**Oryza sativa Nitrogen regulatory protein P-II homolog (GLB)**

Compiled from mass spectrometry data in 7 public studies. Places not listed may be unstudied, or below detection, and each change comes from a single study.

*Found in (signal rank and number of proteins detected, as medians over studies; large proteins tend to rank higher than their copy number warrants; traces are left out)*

leaf [rank 1300 of 7500 (5 studies, 340 to 4500)]
leaf (Oryza sativa with Magnaporthe oryzae) [rank 770 of 2300 (1 study)]
seed [rank 1300 of 6000 (1 study)]
seedling [rank 2000 of 4200 (1 study)]
shoot [rank 2300 of 4300 (1 study)]
shoot (Oryza sativa with Rhizoctonia solani) [rank 2400 of 4300 (1 study)]

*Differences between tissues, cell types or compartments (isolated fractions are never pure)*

seed vs leaf — Oryza sativa — 2.5-fold lower (n=3)